Title: XP_020941497.1 – UTP--glucose-1-phosphate uridylyltransferase isoform X1, Sus scrofa

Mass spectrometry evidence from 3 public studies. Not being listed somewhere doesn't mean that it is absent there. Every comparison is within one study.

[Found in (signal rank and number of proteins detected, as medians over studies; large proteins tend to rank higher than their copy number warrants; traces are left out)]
- triceps brachii muscle; no. 160 of 950 (1 study)
- muscle satellite cells; no. 270 of 2700 (1 study)
- biceps femoris muscle; no. 160 of 910 (1 study)
- skeletal muscle; no. 230 of 1800 (2 studies, 190 to 260)
- skeletal muscle (thigh); no. 310 of 1700 (1 study)
- skeletal muscle (upper arm); no. 310 of 1600 (1 study)